POLR2B (DNA-directed RNA polymerase II subunit RPB2) in Bos taurus

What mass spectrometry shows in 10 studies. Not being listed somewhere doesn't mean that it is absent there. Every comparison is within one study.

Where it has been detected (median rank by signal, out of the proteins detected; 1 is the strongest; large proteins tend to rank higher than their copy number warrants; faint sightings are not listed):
• peripheral blood lymphocytes — rank 850 of 1900 (1 study)
• anterior pituitary — rank 1500 of 3800 (1 study)
• arcuate nucleus — rank 1800 of 4300 (1 study)
• rumen epithelium — rank 1500 of 3000 (1 study)
• blastocyst — rank 1500 of 2300 (1 study)
• granulosa cells — rank 2000 of 4100 (1 study)
• testis — rank 2300 of 4400 (1 study)
• kidney — rank 2600 of 5200 (1 study)
• MDBK cells — rank 2200 of 3100 (1 study)
• myoblasts — rank 2900 of 4800 (1 study)